## Drosophila melanogaster Gamma-cystathionase (Eip55E)

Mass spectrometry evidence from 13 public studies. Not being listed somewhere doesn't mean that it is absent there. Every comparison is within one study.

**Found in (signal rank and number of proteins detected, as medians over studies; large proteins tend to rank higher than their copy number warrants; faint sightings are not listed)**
* S2R+ cells [no. 240 of 4200 (1 study)]
* midgut [no. 410 of 1400 (3 studies, 340 to 820)]
* whole body [no. 730 of 3100 (3 studies, 550 to 1000)]
* flight muscle [no. 650 of 2200 (1 study)]
* head [no. 1100 of 5300 (3 studies, 980 to 1400)]
* male accessory gland [no. 820 of 1500 (1 study)]

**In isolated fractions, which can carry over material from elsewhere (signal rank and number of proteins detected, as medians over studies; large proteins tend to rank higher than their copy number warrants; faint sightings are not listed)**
* L2-4 cells, cytoplasm [no. 260 of 3300 (1 study)]
* L2-4 cells, membranes [no. 460 of 3900 (1 study)]
* L2-4 cells, chromatin [no. 670 of 3400 (1 study)]
* L2-4 cells, soluble nuclear extract [no. 790 of 3800 (1 study)]

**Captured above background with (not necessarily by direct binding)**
* cytosolic V5-TurboID vs lacZ without TurboID, in NeutrAvidin pull-downs of biotinylated proteins from fat body of non-ablated Drosophila melanogaster larvae, sampled at the 0 h time point: quantified only in cytosolic V5-TurboID (n=3)